Title: Lipid composition of small extracellular vesicles from wild-type mouse endothelial cells

Confluent wild-type mouse microvascular endothelial cells were serum-starved and given bovine serum albumin (BSA) alone, the control for fatty acid loading. Small extracellular vesicles (exosomes) released into the medium over 48 hours were isolated. Their lipids were profiled by reversed-phase liquid chromatography–mass spectrometry in positive ion mode, with equal vesicle counts loaded per sample.

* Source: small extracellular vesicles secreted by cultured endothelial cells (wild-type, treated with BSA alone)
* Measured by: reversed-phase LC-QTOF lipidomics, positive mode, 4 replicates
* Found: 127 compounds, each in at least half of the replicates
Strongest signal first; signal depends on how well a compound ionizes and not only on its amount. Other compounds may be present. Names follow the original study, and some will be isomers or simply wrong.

* PC 16:0_18:1
* PC 18:0_18:1
* PC 18:1_18:1
* PC 16:0_16:1
* LPC 16:0
* PC 18:0_20:4
* LPC 18:0
* PC 16:0_16:0
* SM 34:1;O2
* SM 34:2;O2
* PC 18:0_22:5
* PC 18:1_20:4
* SM 42:2;O2
* PC 18:0_22:6
* PC 16:0_18:2
* PC 18:0_20:3
* PC 18:0_18:2
* PC 14:0_16:0
* SM 42:3;O2
* PC 16:0_22:6
* SM 18:1;O2/18:0
* PC 16:0_20:3
* PC 16:0_17:1
* PC 17:0_18:1
* PC 16:0_22:4
* SM 40:1;O2
* SM 16:1;O2/16:0
* PC 16:0_18:0
* SM 36:2;O2
* SM 40:2;O2
* PC 18:1_18:2
* SM 34:0;O2
* PC 18:0_20:2
* PC 18:1_20:3
* PC 16:0_22:5
* PC 18:1_22:6
* TG 14:0_16:0_18:1
* TG 16:0_16:1_18:1
* SM 41:2;O2
* SM 38:1;O2
* TG 48:2
* PC 38:5
* SM 42:1;O2
* PC 15:0_16:0
* TG 15:0_16:0_18:1
* TG 49:1
* PC 16:1_18:1
* TG 16:0_16:0_18:1
* HexCer 18:1;O2/16:0
* PC 40:5
* TG 16:0_16:0_17:0
* PC 37:2
* TG 47:1
* PC 18:0_20:5
* TG 16:0_18:1_18:1
* TG 16:0_18:1_18:2
* PE 18:0_18:2
* PE 18:1_18:1
* TG 49:2
* SM 35:1;O2
* PC 16:0_20:4
* PC 18:2_18:2
* TG 16:0_17:0_18:1
* TG 16:0_17:0_18:0
* TG 16:0_18:0_18:1
* TG 18:0_18:1_18:1
* TG 16:0_16:1_18:2
* TG 16:0_17:1_18:1
* PC 17:0_20:3
* PC 16:0_18:3
* SM 41:1;O2
* PC 36:4
* PC 37:4
* TG 17:0_18:1_18:1
* PC 18:2_20:4
* PC 38:6
* PC 15:0_18:2
* SM 38:2;O2
* SM 39:1;O2
* TG 46:2
* PC 33:0
* TG 56:3
* PE 16:0_18:1
* PC 16:0_17:0
* TG 48:1
* TG 16:0_18:2_18:2
* PC 33:1
* Cer 18:1;O2/16:0
* TG 16:0_18:1_20:4
* HexCer 18:1;O2/22:0
* SM 33:1;O2
* TG 50:2
* PE 18:0_18:1
* PE 18:0_20:4
* TG 18:2_18:2_18:2
* SM 41:3;O2
* LPC 18:1
* TG 18:0_18:1_20:4
* PS 36:1
* PC 18:0_22:4
* Cer 18:1;O2/24:1
* TG 18:0_18:0_18:1
* DG 16:0_18:1
* PC 31:0
* TG 16:0_18:0_20:0
* TG 46:1
* LPC 15:0
* SM 37:1;O2
* SM 32:1;O2
* SM 38:0;O2
* SM 36:0;O2
* PS 18:0_22:6
* PE 18:0_22:5
* Cer 18:1;O2/24:0
* TG 54:5
* PE 18:0_22:6
* PE 16:0_20:4
* TG 18:2_18:2_18:3
* PS 18:0_20:4
* PE 18:0_22:4
* LPC 18:2
* PC 15:0_20:4
* Cer 42:3;O2
* PE 16:0_22:6
* PC 34:4
* PS 36:2
* PE 18:1_22:6

Phosphatidylcholines lead the list, with PC 16:0_18:1 well ahead of the rest, followed by lysophosphatidylcholines and sphingomyelins such as SM 34:1. This fits a vesicle membrane rich in choline phospholipids and sphingomyelin. Positive-mode signal favours choline-containing lipids, so phosphatidylethanolamines and phosphatidylserines rank low partly because they ionize less well.